Znf652 – Zinc finger protein 652, Rattus norvegicus

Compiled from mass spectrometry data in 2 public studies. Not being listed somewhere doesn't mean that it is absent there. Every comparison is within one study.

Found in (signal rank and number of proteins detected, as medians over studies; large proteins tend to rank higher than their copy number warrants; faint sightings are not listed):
  INS-1E cells: #5900 of 10000 (1 study)

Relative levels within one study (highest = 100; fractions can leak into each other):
  fractions of INS-1E cells: nucleus 100, membranes 36, whole 22, cytoplasm 10

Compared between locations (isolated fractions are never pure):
  nucleus vs total lysate, in Rattus norvegicus INS-1E cells: 4.2× higher (n=3)

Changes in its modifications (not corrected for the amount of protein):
  S601 phosphorylation (A1L1J6): hyperosmotic stress vs untreated, in differentiated rat L6 myotubes: 3.4× higher (n=3)